## MED12 – Mediator complex subunit 12, Gallus gallus

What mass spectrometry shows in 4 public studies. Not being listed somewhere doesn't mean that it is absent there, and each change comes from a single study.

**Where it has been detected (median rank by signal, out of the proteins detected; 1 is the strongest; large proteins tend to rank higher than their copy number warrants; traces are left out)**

- bursa of Fabricius (Gallus gallus with Reticuloendotheliosis virus) — rank 2000 of 5600 (1 study)
- chondrogenic micromass culture — rank 3600 of 5900 (1 study)
- DT40 cells — rank 4000 of 6100 (1 study)

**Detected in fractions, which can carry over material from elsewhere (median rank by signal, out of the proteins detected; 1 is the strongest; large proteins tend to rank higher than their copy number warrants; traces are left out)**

- DT40 cells, chromatin — rank 570 of 4200 (1 study)

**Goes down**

- chondrogenic micromass cultures from chicken embryonic limb bud chondroprogenitor cells; day 15 vs day 1 of chondrogenic culture: 2.8x (n=3)
- chondrogenic micromass cultures from chicken embryonic limb bud chondroprogenitor cells; day 6 vs day 1 of chondrogenic culture: 1.8x (n=3)